== Arabidopsis thaliana At4g23420, NAD(P)-binding Rossmann-fold superfamily protein ==

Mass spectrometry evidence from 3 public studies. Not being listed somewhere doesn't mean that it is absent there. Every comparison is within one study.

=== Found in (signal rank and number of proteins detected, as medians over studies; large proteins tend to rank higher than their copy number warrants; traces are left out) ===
- root [rank 3700 of 7100 (2 studies, 3600 to 3800)]

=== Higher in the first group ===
- nitrogen starvation vs control with nitrogen, in atg5 knockout [Arabidopsis thaliana plants]: 3.7× (n=4)
- nitrogen starvation vs control with nitrogen, in atg7 knockout [Arabidopsis thaliana plants]: 2.2× (n=4)
- nitrogen starvation vs control with nitrogen, in atg8 nine-gene mutant [Arabidopsis thaliana plants]: 3× (n=4)